**Equus caballus cordon-bleu WH2 repeat protein-like 1 (COBLL1)**

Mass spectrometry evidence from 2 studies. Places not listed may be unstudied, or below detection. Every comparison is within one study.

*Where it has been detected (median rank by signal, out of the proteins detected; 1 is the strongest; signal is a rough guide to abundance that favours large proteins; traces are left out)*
articular cartilage — no. 1600 of 3000 (1 study)
left ventricle — no. 2800 of 4500 (1 study)
left atrium — no. 2900 of 4500 (1 study)
right ventricle — no. 2900 of 4600 (1 study)
right atrium — no. 3200 of 4800 (1 study)